NDUFA12 – NADH dehydrogenase [ubiquinone] 1 alpha subcomplex subunit 12, Felis catus

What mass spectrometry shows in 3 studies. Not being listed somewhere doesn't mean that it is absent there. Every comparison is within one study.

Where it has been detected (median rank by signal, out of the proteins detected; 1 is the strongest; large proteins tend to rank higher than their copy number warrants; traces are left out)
* heart  rank 200 of 530 (1 study)
* oocytes  rank 1300 of 3200 (1 study)
* renal cortex  rank 1300 of 2600 (1 study)
* renal medulla  rank 1400 of 2400 (1 study)